# Arabidopsis thaliana Exportin-4 (At3g04490)

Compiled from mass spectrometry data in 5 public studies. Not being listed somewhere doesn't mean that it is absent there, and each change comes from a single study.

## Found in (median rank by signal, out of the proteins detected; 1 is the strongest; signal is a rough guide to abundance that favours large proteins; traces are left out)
seedling; rank 3500 of 6200 (2 studies, 3000 to 4000)
seed; rank 4100 of 7800 (1 study)

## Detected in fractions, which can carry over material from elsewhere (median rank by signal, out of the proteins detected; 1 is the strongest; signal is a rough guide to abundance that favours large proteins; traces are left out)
seed, polysomes; rank 1300 of 6400 (1 study)
seed, monosomes; rank 1600 of 5900 (1 study)

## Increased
Arabidopsis thaliana plants; nitrogen starvation vs control with nitrogen, in atg8 nine-gene mutant: 3× (n=4)